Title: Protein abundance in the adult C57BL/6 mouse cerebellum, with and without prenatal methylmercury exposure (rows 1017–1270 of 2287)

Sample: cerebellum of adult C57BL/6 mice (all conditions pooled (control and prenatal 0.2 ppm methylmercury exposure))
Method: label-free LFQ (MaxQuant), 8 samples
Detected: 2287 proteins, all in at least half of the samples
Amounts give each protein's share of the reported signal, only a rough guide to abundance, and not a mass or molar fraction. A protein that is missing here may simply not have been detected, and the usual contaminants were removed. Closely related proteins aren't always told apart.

Very-long-chain (3R)-3-hydroxyacyl-CoA dehydratase 3 (Hacd3) [Q8K2C9]: 0.013%; Metabotropic glycine receptor (Gpr158) [Q8C419]: 0.013%; Disco-interacting protein 2 homolog B (Dip2b) [Q3UH60]: 0.013%; Thyroid hormone receptor-associated protein 3 (Thrap3) [Q569Z6]: 0.013%; Alpha-2-macroglobulin receptor-associated protein (Lrpap1) [P55302]: 0.013%; Cytoplasmic dynein 1 intermediate chain 1 (Dync1i1) [O88485]: 0.013%; Voltage-dependent L-type calcium channel subunit beta-4 (Cacnb4) [Q8R0S4]: 0.013%; AP-3 complex subunit mu-2 (Ap3m2) [Q8R2R9]: 0.013%; Serine/threonine-protein phosphatase PP1-alpha catalytic subunit (Ppp1ca) [P62137]: 0.013%; Large ribosomal subunit protein uL18 (Rpl5) [P47962]: 0.013%; Lamin-B2 (Lmnb2) [P21619]: 0.013%; Protein phosphatase 1 regulatory subunit 12C (Ppp1r12c) [Q3UMT1]: 0.013%; Host cell factor 1 (Hcfc1) [Q61191]: 0.013%.
Catenin delta-2 (Ctnnd2) [O35927]: 0.013%; Aspartyl/asparaginyl beta-hydroxylase (Asph) [Q8BSY0]: 0.013%; Large ribosomal subunit protein uL16 (Rpl10/Rpl10l) [Q6ZWV3]: 0.013%; Prelamin-A/C (Lmna) [P48678]: 0.013%; 26S proteasome non-ATPase regulatory subunit 1 (Psmd1) [Q3TXS7]: 0.013%; BAR/IMD domain-containing adapter protein 2 (Baiap2) [Q8BKX1]: 0.013%; Signal transducing adapter molecule 1 (Stam) [P70297]: 0.013%; Glycerol-3-phosphate dehydrogenase 1-like protein (Gpd1l) [Q3ULJ0]: 0.013%; Outer mitochondrial transmembrane helix translocase (Atad1) [Q9D5T0]: 0.013%; Glycine--tRNA ligase (Gars1) [Q9CZD3]: 0.013%; Dynactin subunit 4 (Dctn4) [Q8CBY8]: 0.013%; General vesicular transport factor p115 (Uso1) [Q9Z1Z0]: 0.013%; 26S proteasome regulatory subunit 6A (Psmc3) [O88685]: 0.013%.
Receptor-type tyrosine-protein phosphatase alpha (Ptpra) [P18052]: 0.013%; Fibronectin type III and SPRY domain-containing protein 1 (Fsd1) [Q7TPM6]: 0.013%; Protein phosphatase 1 regulatory subunit 7 (Ppp1r7) [Q3UM45]: 0.012%; Cytoplasmic dynein 1 light intermediate chain 1 (Dync1li1) [Q8R1Q8]: 0.012%; Hydroxysteroid dehydrogenase-like protein 2 (Hsdl2) [Q2TPA8]: 0.012%; Striatin-3 (Strn3) [Q9ERG2]: 0.012%; Lupus La protein homolog (Ssb) [P32067]: 0.012%; 55 kDa erythrocyte membrane protein (Mpp1) [P70290]: 0.012%; Transcription elongation factor A protein 1 (Tcea1) [P10711]: 0.012%; Fibroblast growth factor 1 (Fgf1) [P61148]: 0.012%; Mannose-6-phosphate isomerase (Mpi) [Q924M7]: 0.012%; Rho-associated protein kinase 2 (Rock2) [P70336]: 0.012%; COP9 signalosome complex subunit 3 (Cops3) [O88543]: 0.012%.
Armadillo repeat-containing protein 1 (Armc1) [Q9D7A8]: 0.012%; Syntaxin-12 (Stx12) [Q9ER00]: 0.012%; Adenosine kinase (Adk) [P55264]: 0.012%; Anillin (Anln) [Q8K298]: 0.012%; Coronin-2B (Coro2b) [Q8BH44]: 0.012%; Ras-related protein Rab-35 (Rab35) [Q6PHN9]: 0.012%; Interleukin enhancer-binding factor 3 (Ilf3) [Q9Z1X4]: 0.012%; Crk-like protein (Crkl) [P47941]: 0.012%; Inositol polyphosphate-4-phosphatase type I A (Inpp4a) [Q9EPW0]: 0.012%; Cystatin-C (Cst3) [P21460]: 0.012%; PRA1 family protein 3 (Arl6ip5) [Q8R5J9]: 0.012%; Serine/arginine-rich splicing factor 5 (Srsf5) [O35326]: 0.012%; Regulator of G-protein signaling 8 (Rgs8) [Q8BXT1]: 0.012%.
Aminopeptidase B (Rnpep) [Q8VCT3]: 0.012%; BTB/POZ domain-containing protein 17 (Btbd17) [Q9DB72]: 0.012%; COP9 signalosome complex subunit 6 (Cops6) [O88545]: 0.012%; Mitochondrial Rho GTPase 1 (Rhot1) [Q8BG51]: 0.012%; Hemopexin (Hpx) [Q91X72]: 0.012%; 28 kDa heat- and acid-stable phosphoprotein (Pdap1) [Q3UHX2]: 0.012%; CD44 antigen (Cd44) [P15379]: 0.012%; Large neutral amino acids transporter small subunit 1 (Slc7a5) [Q9Z127]: 0.012%; Proteasome subunit beta type-4 (Psmb4) [P99026]: 0.012%; Sorting nexin-1 (Snx1) [Q9WV80]: 0.012%; Protein kinase C and casein kinase substrate in neurons protein 2 (Pacsin2) [Q9WVE8]: 0.012%; Large ribosomal subunit protein eL29 (Rpl29) [P47915]: 0.012%; Rho guanine nucleotide exchange factor 7 (Arhgef7) [Q9ES28]: 0.012%.
ATPase family AAA domain-containing protein 3A (Atad3a) [Q925I1]: 0.012%; Lysophosphatidylserine lipase ABHD12 (Abhd12) [Q99LR1]: 0.012%; cAMP-dependent protein kinase inhibitor alpha (Pkia) [P63248]: 0.012%; Tripartite motif-containing protein 3 (Trim3) [Q9R1R2]: 0.012%; Sorting nexin-2 (Snx2) [Q9CWK8]: 0.012%; Prefoldin subunit 2 (Pfdn2) [O70591]: 0.012%; Cold shock domain-containing protein C2 (Csdc2) [Q91YQ3]: 0.012%; Deubiquitinating protein VCPIP1 (Vcpip1) [Q8CDG3]: 0.012%; Nck-associated protein 1 (Nckap1) [P28660]: 0.012%; Proteasome subunit beta type-6 (Psmb6) [Q60692]: 0.012%; Nucleosome assembly protein 1-like 1 (Nap1l1) [P28656]: 0.012%; ARF GTPase-activating protein GIT1 (Git1) [Q68FF6]: 0.012%; Phenylalanine--tRNA ligase beta subunit (Farsb) [Q9WUA2]: 0.012%.
Small nuclear ribonucleoprotein-associated protein B (Snrpb/Snrpn) [P27048]: 0.012%; NADP-dependent malic enzyme (Me1) [P06801]: 0.012%; Vacuolar protein sorting-associated protein VTA1 homolog (Vta1) [Q9CR26]: 0.012%; Calponin-3 (Cnn3) [Q9DAW9]: 0.012%; NADH dehydrogenase [ubiquinone] 1 beta subcomplex subunit 4 (Ndufb4) [Q9CQC7]: 0.012%; Myosin-9 (Myh9) [Q8VDD5]: 0.012%; Thioredoxin domain-containing protein 17 (Txndc17) [Q9CQM5]: 0.012%; RNA-binding protein 39 (Rbm39) [Q8VH51]: 0.011%; Protein 4.1 (Epb41) [P48193]: 0.011%; UBX domain-containing protein 6 (Ubxn6) [Q99PL6]: 0.011%; Mitochondrial fission 1 protein (Fis1) [Q9CQ92]: 0.011%; Caveolae-associated protein 1 (Cavin1) [O54724]: 0.011%; DOMON domain-containing protein FRRS1L (Frrs1l) [B1AXV0]: 0.011%.
Protein CutA (Cuta) [Q9CQ89]: 0.011%; Guanine nucleotide-binding protein G(z) subunit alpha (Gnaz) [O70443]: 0.011%; 26S proteasome regulatory subunit 10B (Psmc6) [P62334]: 0.011%; S-methyl-5'-thioadenosine phosphorylase (Mtap) [Q9CQ65]: 0.011%; Kinesin-like protein KIF2A (Kif2a) [P28740]: 0.011%; Phosphoribosyl pyrophosphate synthase-associated protein 1 (Prpsap1) [Q9D0M1]: 0.011%; cAMP-dependent protein kinase type I-alpha regulatory subunit (Prkar1a) [Q9DBC7]: 0.011%; Splicing factor 3B subunit 2 (Sf3b2) [Q3UJB0]: 0.011%; Tubulin-specific chaperone A (Tbca) [P48428]: 0.011%; F-box only protein 2 (Fbxo2) [Q80UW2]: 0.011%; Eukaryotic translation initiation factor 4 gamma 1 (Eif4g1) [Q6NZJ6]: 0.011%; RuvB-like 1 (Ruvbl1) [P60122]: 0.011%; Alpha-endosulfine (Ensa) [P60840]: 0.011%.
Ferritin light chain 1 (Ftl1) [P29391]: 0.011%; Vesicle-associated membrane protein 1 (Vamp1) [Q62442]: 0.011%; LanC-like protein 2 (Lancl2) [Q9JJK2]: 0.011%; D-amino-acid oxidase (Dao) [P18894]: 0.011%; Serpin B6 (Serpinb6) [Q60854]: 0.011%; Glutaredoxin-1 (Glrx) [Q9QUH0]: 0.011%; RNA binding protein fox-1 homolog 1 (Rbfox1/Rbfox2) [Q9JJ43]: 0.011%; Histone H1.1 (H1-1) [P43275]: 0.011%; OCIA domain-containing protein 1 (Ociad1) [Q9CRD0]: 0.011%; Serrate RNA effector molecule homolog (Srrt) [Q99MR6]: 0.011%; Alpha-actinin-1 (Actn1) [Q7TPR4]: 0.011%; Kinesin-like protein KIF21A (Kif21a) [Q9QXL2]: 0.011%; Small ribosomal subunit protein eS24 (Rps24) [P62849]: 0.011%.
Kelch repeat and BTB domain-containing protein 11 (Kbtbd11) [Q8BNW9]: 0.011%; Chromobox protein homolog 3 (Cbx3) [P23198]: 0.011%; Protein rogdi homolog (Rogdi) [Q3TDK6]: 0.011%; NADH dehydrogenase [ubiquinone] 1 alpha subcomplex subunit 5 (Ndufa5) [Q9CPP6]: 0.011%; Poly(U)-binding-splicing factor PUF60 (Puf60) [Q3UEB3]: 0.011%; GMP synthase [glutamine-hydrolyzing] (Gmps) [Q3THK7]: 0.011%; Adipocyte plasma membrane-associated protein (Apmap) [Q9D7N9]: 0.011%; Transcription factor BTF3 homolog 4 (Btf3l4) [Q9CQH7]: 0.011%; Protein DEK (Dek) [Q7TNV0]: 0.011%; Vinculin (Vcl) [Q64727]: 0.011%; Ubiquilin-2 (Ubqln2) [Q9QZM0]: 0.011%; SLIT-ROBO Rho GTPase-activating protein 3 (Srgap3) [Q812A2]: 0.011%; Ribose-phosphate pyrophosphokinase 1 (Prps1/Prps2) [Q9D7G0]: 0.011%.
Inositol-trisphosphate 3-kinase A (Itpka) [Q8R071]: 0.011%; Purkinje cell protein 4-like protein 1 (Pcp4l1) [Q6W8Q3]: 0.011%; RNA-binding protein Musashi homolog 2 (Msi2) [Q920Q6]: 0.011%; A-kinase anchor protein 12 (Akap12) [Q9WTQ5]: 0.011%; Gamma-aminobutyric acid receptor subunit alpha-6 (Gabra6) [P16305]: 0.011%; 26S proteasome non-ATPase regulatory subunit 6 (Psmd6) [Q99JI4]: 0.011%; Bifunctional purine biosynthesis protein ATIC (Atic) [Q9CWJ9]: 0.011%; Monocarboxylate transporter 1 (Slc16a1) [P53986]: 0.011%; CUGBP Elav-like family member 2 (Celf2) [Q9Z0H4]: 0.011%; UDP-N-acetylglucosamine--peptide N-acetylglucosaminyltransferase 110 kDa subunit (Ogt) [Q8CGY8]: 0.011%; Coatomer subunit alpha (Copa) [Q8CIE6]: 0.011%; Stromal membrane-associated protein 2 (Smap2) [Q7TN29]: 0.011%; DnaJ homolog subfamily B member 11 (Dnajb11) [Q99KV1]: 0.011%.
Aminoacyl tRNA synthase complex-interacting multifunctional protein 1 (Aimp1) [P31230]: 0.011%; Valine--tRNA ligase (Vars1) [Q9Z1Q9]: 0.011%; Mitochondrial adenyl nucleotide antiporter SLC25A25 (Slc25a25) [A2ASZ8]: 0.011%; Endoplasmic reticulum-Golgi intermediate compartment protein 1 (Ergic1) [Q9DC16]: 0.011%; Protein phosphatase 1A (Ppm1a) [P49443]: 0.011%; MAP7 domain-containing protein 1 (Map7d1) [A2AJI0]: 0.011%; Catenin alpha-2 (Ctnna2) [Q61301]: 0.011%; Splicing factor 1 (Sf1) [Q64213]: 0.011%; CD166 antigen (Alcam) [Q61490]: 0.011%; SUMO-activating enzyme subunit 1 (Sae1) [Q9R1T2]: 0.011%; Diacylglycerol lipase-alpha (Dagla) [Q6WQJ1]: 0.011%; cAMP-dependent protein kinase type II-alpha regulatory subunit (Prkar2a) [P12367]: 0.01%; Voltage-gated potassium channel KCNC1 (Kcnc1) [P15388]: 0.01%.
Glutamate decarboxylase 2 (Gad2) [P48320]: 0.01%; Small ribosomal subunit protein RACK1 (Rack1) [P68040]: 0.01%; Protein phosphatase 1 regulatory subunit 17 (Ppp1r17) [Q9Z2E4]: 0.01%; Neurexin-1 (Nrxn1) [Q9CS84]: 0.01%; S-adenosylmethionine synthase isoform type-2 (Mat2a) [Q3THS6]: 0.01%; Carboxypeptidase M (Cpm) [Q80V42]: 0.01%; MARCKS-related protein (Marcksl1) [P28667]: 0.01%; Eukaryotic translation initiation factor 4E (Eif4e) [P63073]: 0.01%; Protein transport protein Sec61 subunit beta (Sec61b) [Q9CQS8]: 0.01%; Nucleolysin TIAR (Tial1) [P70318]: 0.01%; Cleavage and polyadenylation specificity factor subunit 6 (Cpsf6) [Q6NVF9]: 0.01%; Protein phosphatase inhibitor 2 (Ppp1r2) [Q9DCL8]: 0.01%; WASH complex subunit 5 (Washc5) [Q8C2E7]: 0.01%.
26S proteasome regulatory subunit 7 (Psmc2) [P46471]: 0.01%; Proteasome subunit alpha type-4 (Psma4) [Q9R1P0]: 0.01%; Eukaryotic translation initiation factor 3 subunit C (Eif3c) [Q8R1B4]: 0.01%; Centrosomal protein of 170 kDa protein B (Cep170b) [Q80U49]: 0.01%; Huntingtin-interacting protein 1-related protein (Hip1r) [Q9JKY5]: 0.01%; Glycylpeptide N-tetradecanoyltransferase 1 (Nmt1) [O70310]: 0.01%; Lethal(2) giant larvae protein homolog 1 (Llgl1) [Q80Y17]: 0.01%; Phospholipid phosphatase 3 (Plpp3) [Q99JY8]: 0.01%; DnaJ homolog subfamily B member 4 (Dnajb4) [Q9D832]: 0.01%; Staphylococcal nuclease domain-containing protein 1 (Snd1) [Q78PY7]: 0.01%; Tripeptidyl-peptidase 2 (Tpp2) [Q64514]: 0.01%; Gamma-aminobutyric acid type B receptor subunit 2 (Gabbr2) [Q80T41]: 0.01%; Synaptotagmin-12 (Syt12) [Q920N7]: 0.01%.
26S proteasome non-ATPase regulatory subunit 7 (Psmd7) [P26516]: 0.01%; Protein FAM131B (Fam131b) [Q3TY60]: 0.01%; U5 small nuclear ribonucleoprotein 200 kDa helicase (Snrnp200) [Q6P4T2]: 0.01%; Mitochondrial import receptor subunit TOM40 homolog (Tomm40) [Q9QYA2]: 0.01%; Leucine-rich repeat LGI family member 3 (Lgi3) [Q8K406]: 0.01%; Peroxisomal multifunctional enzyme type 2 (Hsd17b4) [P51660]: 0.0099%; ProSAAS (Pcsk1n) [Q9QXV0]: 0.0099%; Small ribosomal subunit protein uS8 (Rps15a) [P62245]: 0.0099%; Voltage-dependent calcium channel subunit alpha-2/delta-1 (Cacna2d1) [O08532]: 0.0099%; Beta-chimaerin (Chn2) [Q80XD1]: 0.0099%; ADP-ribose glycohydrolase MACROD1 (Macrod1) [Q922B1]: 0.0099%; Protein phosphatase 1B (Ppm1b) [P36993]: 0.0099%; Tripeptidyl-peptidase 1 (Tpp1) [O89023]: 0.0098%.
Sodium/calcium exchanger 2 (Slc8a2) [Q8K596]: 0.0098%; Prefoldin subunit 3 (Vbp1) [P61759]: 0.0098%; MAP kinase-activating death domain protein (Madd) [Q80U28]: 0.0098%; Clathrin interactor 1 (Clint1) [Q99KN9]: 0.0098%; Ribosomal protein S6 kinase alpha-1 (Rps6ka1) [P18653]: 0.0097%; Transcription elongation regulator 1 (Tcerg1) [Q8CGF7]: 0.0097%; Adenylosuccinate synthetase isozyme 1 (Adss1) [P28650]: 0.0097%; Glutamine amidotransferase-like class 1 domain-containing protein 1 (Gatd1) [Q8BFQ8]: 0.0097%; Ras-related protein Rab-8A (Rab8a) [P55258]: 0.0097%; Exportin-2 (Cse1l) [Q9ERK4]: 0.0096%; Nitric oxide synthase 1 (Nos1) [Q9Z0J4]: 0.0096%; Phosphatidylinositol-binding clathrin assembly protein (Picalm) [Q7M6Y3]: 0.0096%; Bleomycin hydrolase (Blmh) [Q8R016]: 0.0096%.
Dystrobrevin alpha (Dtna) [Q9D2N4]: 0.0096%; Tyrosine-protein phosphatase non-receptor type 11 (Ptpn11) [P35235]: 0.0096%; Palmitoyl-protein thioesterase 1 (Ppt1) [O88531]: 0.0095%; Ribosomal protein S6 kinase alpha-5 (Rps6ka5) [Q8C050]: 0.0095%; Actin-related protein 2/3 complex subunit 5 (Arpc5) [Q9CPW4]: 0.0095%; Kinesin-like protein KIF3B (Kif3b) [Q61771]: 0.0095%; Protein MTSS 1 (Mtss1) [Q8R1S4]: 0.0095%; Nucleobindin-1 (Nucb1) [Q02819]: 0.0095%; OX-2 membrane glycoprotein (Cd200) [O54901]: 0.0095%; Mitochondrial import receptor subunit TOM22 homolog (Tomm22) [Q9CPQ3]: 0.0095%; Potassium voltage-gated channel subfamily A member 1 (Kcna1) [P16388]: 0.0094%; Structural maintenance of chromosomes protein 1A (Smc1a) [Q9CU62]: 0.0094%; Eukaryotic translation initiation factor 5 (Eif5) [P59325]: 0.0094%.
Tectonin beta-propeller repeat-containing protein 1 (Tecpr1) [Q80VP0]: 0.0094%; Protein canopy homolog 2 (Cnpy2) [Q9QXT0]: 0.0094%; Synaptotagmin-5 (Syt5) [Q9R0N5]: 0.0094%; Synaptosomal-associated protein 47 (Snap47) [Q8R570]: 0.0094%; Muscleblind-like protein 1 (Mbnl1) [Q9JKP5]: 0.0094%; Aspartoacylase (Aspa) [Q8R3P0]: 0.0093%; Nesprin-1 (Syne1) [Q6ZWR6]: 0.0093%; Tumor protein D54 (Tpd52l2) [Q9CYZ2]: 0.0093%; Dual specificity mitogen-activated protein kinase kinase 4 (Map2k4) [P47809]: 0.0093%; WD repeat-containing protein 37 (Wdr37) [Q8CBE3]: 0.0093%; Retinol-binding protein 1 (Rbp1) [Q00915]: 0.0093%; Maleylacetoacetate isomerase (Gstz1) [Q9WVL0]: 0.0092%; Ubiquitin-associated protein 2-like (Ubap2l) [Q80X50]: 0.0092%.
Metaxin-1 (Mtx1) [P47802]: 0.0092%; Sorting nexin-5 (Snx5) [Q9D8U8]: 0.0092%; 26S proteasome non-ATPase regulatory subunit 5 (Psmd5) [Q8BJY1]: 0.0092%; Peptidyl-prolyl cis-trans isomerase FKBP3 (Fkbp3) [Q62446]: 0.0092%; WD repeat-containing protein 7 (Wdr7) [Q920I9]: 0.0091%; Coatomer subunit delta (Arcn1) [Q5XJY5]: 0.0091%; Flavin reductase (NADPH) (Blvrb) [Q923D2]: 0.0091%; Programmed cell death protein 6 (Pdcd6) [P12815]: 0.0091%; Xaa-Pro dipeptidase (Pepd) [Q11136]: 0.0091%; Epidermal growth factor receptor kinase substrate 8-like protein 2 (Eps8l2) [Q99K30]: 0.0091%; Nicotinamide phosphoribosyltransferase (Nampt) [Q99KQ4]: 0.0091%; Protein phosphatase 1 regulatory subunit 12A (Ppp1r12a) [Q9DBR7]: 0.0091%; Diacylglycerol kinase gamma (Dgkg) [Q91WG7]: 0.0091%.
Large proline-rich protein BAG6 (Bag6) [Q9Z1R2]: 0.0091%; Glutathione S-transferase kappa 1 (Gstk1) [Q9DCM2]: 0.0091%; Methionine aminopeptidase 2 (Metap2) [O08663]: 0.0091%; Proteasome subunit beta type-3 (Psmb3) [Q9R1P1]: 0.009%; Clusterin (Clu) [Q06890]: 0.009%; Probable ATP-dependent RNA helicase DDX6 (Ddx6) [P54823]: 0.009%; Trifunctional purine biosynthetic protein adenosine-3 (Gart) [Q64737]: 0.009%.